## Metal-binding protein (PP_5377) in Pseudomonas putida

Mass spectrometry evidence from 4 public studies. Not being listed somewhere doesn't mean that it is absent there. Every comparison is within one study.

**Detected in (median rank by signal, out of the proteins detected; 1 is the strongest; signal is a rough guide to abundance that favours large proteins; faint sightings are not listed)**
• cultured cells | no. 1300 of 2100 (3 studies, 460 to 1400)

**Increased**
• isoprenol vs no isoprenol — Pseudomonas putida KT2440 strain HGL0638 cultured in M9 glucose medium — 1.8-fold (n=3)

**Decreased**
• L-malate added to D-alanine vs D-alanine alone — engineered Pseudomonas putida KT2440 strain grown in M9 minimal medium — quantified only in alanine (n=3)
• high sugar mixture vs glucose minimal medium, evolved strain LSM1 — cells of engineered Pseudomonas putida KT2440 strains — 3.1-fold (n=4)
• acetate vs glucose as sole carbon source — rhamnolipid-producing Pseudomonas putida JAG1 (KT2440 derivative) cells grown in M9 mineral medium — 3.5-fold (n=5)